## Calponin (CNN3), Sus scrofa

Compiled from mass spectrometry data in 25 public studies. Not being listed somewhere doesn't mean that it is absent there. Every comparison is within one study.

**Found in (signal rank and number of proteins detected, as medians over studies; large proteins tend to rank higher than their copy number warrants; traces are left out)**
- lung; rank 240 of 4600 (1 study)
- granulosa cells; rank 280 of 3700 (2 studies, 150 to 410)
- lung; rank 310 of 4200 (2 studies, 300 to 330)
- lung lower lobe; rank 280 of 3200 (1 study)
- lung upper lobe; rank 280 of 2900 (1 study)
- anterior pituitary cells; rank 500 of 6400 (1 study)
- artery; rank 400 of 2100 (1 study)
- IPEC-J2 cells; rank 450 of 2000 (1 study)
- caudate nucleus; rank 760 of 5100 (1 study)
- pancreatic ductal organoids; rank 990 of 8300 (1 study)
- endometrium; rank 780 of 5100 (1 study)
- IPEC-J2 cells (Sus scrofa with Salmonella enterica); rank 540 of 2100 (1 study)
- airway leukocytes; rank 630 of 2400 (1 study)
- cerebral cortex; rank 1000 of 4600 (1 study)
- longissimus dorsi muscle; rank 1100 of 5100 (1 study)
- right atrium; rank 1200 of 5200 (1 study)
- distal colon; rank 990 of 3200 (1 study)
- left atrium; rank 1300 of 5200 (1 study)
- left ventricle; rank 1300 of 5000 (1 study)
- pancreas; rank 1500 of 6500 (2 studies, 1300 to 1800)
- liver; rank 1400 of 5600 (1 study)
- right ventricle; rank 1400 of 5000 (1 study)
- kidney; rank 1200 of 3300 (1 study)
- breast; rank 1000 of 2200 (1 study)
- jejunum (Sus scrofa domesticus with Porcine epidemic diarrhea virus); rank 840 of 1300 (1 study)
- heart; rank 1400 of 2400 (1 study)
- skeletal muscle; rank 1700 of 3000 (1 study)
- cecum; rank 2100 of 3500 (1 study)
- heart left ventricle; rank 2100 of 3500 (1 study)
- proximal colon; rank 2400 of 3500 (1 study)

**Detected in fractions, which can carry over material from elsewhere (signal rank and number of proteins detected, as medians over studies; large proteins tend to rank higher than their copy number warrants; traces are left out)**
- kidney, cytosol; rank 190 of 1600 (1 study)
- artery, decellularized extracellular matrix; rank 350 of 2400 (1 study)
- gastric parietal cells, tubulovesicles; rank 690 of 2400 (1 study)

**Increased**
- skeletal muscle (tibialis cranialis) of 3.5-month-old pigs | Duchenne muscular dystrophy model (DMD exon 52 deletion) vs wild type | 2.3-fold (n=3)

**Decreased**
- longissimus dorsi muscle of large-body Lijiang pigs | 6 months vs 0 months old, large-body Lijiang pigs | 2.3-fold (n=3)
- longissimus dorsi muscle of small-body Lijiang pigs | 6 months vs 0 months old, small-body Lijiang pigs | 2-fold (n=3)